**Integral membrane protein 2B (Itm2b) in Rattus norvegicus [Q5XIE8]**

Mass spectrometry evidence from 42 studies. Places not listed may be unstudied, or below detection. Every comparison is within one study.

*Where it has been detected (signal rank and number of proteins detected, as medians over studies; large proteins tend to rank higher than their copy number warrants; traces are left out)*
* glomerulus; #990 of 6200 (1 study)
* spinal cord; #1300 of 6200 (3 studies, 1100 to 2600)
* NR8383 cells; #1300 of 6000 (1 study)
* lateral septum; #1300 of 3800 (1 study)
* kidney tubules; #1700 of 5900 (1 study)
* cardiac fibroblasts; #1200 of 2800 (1 study)
* cerebellum molecular layer; #1700 of 5100 (1 study)
* cerebellar white matter; #1900 of 4900 (1 study)
* neurointermediate lobe of pituitary; #2400 of 7400 (2 studies, 2000 to 2900)
* lung; #2300 of 6400 (2 studies, 1800 to 2800)
* urine; #1300 of 1900 (1 study)
* brain; #2000 of 3900 (3 studies, 1300 to 3400)
* hippocampus; #2500 of 6400 (4 studies, 2100 to 2900)
* testis; #1800 of 2800 (1 study)
* cortical neurons; #2500 of 4700 (1 study)
* cardiomyocytes; #2200 of 3500 (2 studies, 2000 to 2400)
* kidney; #3200 of 7300 (3 studies, 1900 to 3700)
* heart left ventricle; #2200 of 3400 (1 study)
* right atrium; #2800 of 5700 (1 study)
* left atrium; #2800 of 5600 (1 study)
* bone marrow mesenchymal stromal cells; #3200 of 7300 (1 study)
* prostate; #2400 of 3900 (1 study)
* INS-1 832/13 cells; #2200 of 3200 (1 study)
* cultured neuronal cells; #3100 of 6300 (1 study)
* medial prefrontal cortex; #2700 of 4500 (1 study)
* atrial cardiomyocytes; #2700 of 4400 (1 study)
* nucleus accumbens; #3200 of 5900 (2 studies, 2500 to 4000)
* frontal cortex; #3300 of 5800 (2 studies, 3200 to 3400)
* trigeminal ganglion; #3100 of 4800 (1 study)
* right ventricle; #3300 of 5300 (1 study)
* left ventricle; #3400 of 5400 (1 study)
* heart; #3900 of 6500 (2 studies, 3500 to 4200)
* INS-1 cells; #3500 of 5000 (1 study)
* INS-1E cells; #6000 of 10000 (1 study)

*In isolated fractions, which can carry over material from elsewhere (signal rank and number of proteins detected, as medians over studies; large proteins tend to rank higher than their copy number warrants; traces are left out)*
* C6 cells, culture medium; #100 of 630 (1 study)

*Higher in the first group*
* right brain hemisphere of postnatal day 7 Wistar rat pups | hypoxia-ischemia with placebo vs sham surgery | 1.7× (n=12)
* hippocampus of young (1.5-month-old) male rats | NHE6 knockout vs wild type | 1.4× (n=7)

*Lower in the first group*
* serum-free culture medium of rat C6 glioma cells | 50 µM proprotein convertase inhibitor vs DMSO | 16× (n=3)
* serum-free culture medium of rat C6 glioma cells | 100 µM proprotein convertase inhibitor vs DMSO | 30× (n=3)
* serum-free culture medium of rat C6 glioma cells | 150 µM proprotein convertase inhibitor vs DMSO | 13× (n=3)
* hearts of young Sprague-Dawley rats, males and females pooled | doxorubicin vs saline | 1.6× (n=6)
* rat alveolar macrophage NR8383 cells | iE-DAP with CDX vs iE-DAP alone | 1.5× (n=4)

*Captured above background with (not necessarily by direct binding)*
* anti-AKAP2 immunoprecipitations from primary rat cardiac fibroblasts | AKAP2 immunoprecipitation vs control IgG | quantified only in AKAP2 IP (n=3)
* pull-downs from primary rat cortical neuron cultures | Lys63-ubiquitin pull-down vs control pull-down | 7.5× (n=3)

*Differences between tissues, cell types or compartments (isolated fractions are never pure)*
* Rattus norvegicus | cardiac fibroblasts vs cardiomyocytes | 2.3× higher (n=3)
* femoral bone tissue of rats | defect callus with scaffold vs contralateral bone, non-diabetic rats, 21 days | 1.9× lower (n=4)
* Rattus norvegicus INS-1E cells | membrane fraction vs total lysate | 2.2× higher (n=3)
* Rattus norvegicus | tubules vs glomeruli, after ex vivo perifusion | 2.5× lower (n=3)
* heart tissue of rats | left atrium vs left ventricle | 1.8× higher (n=3)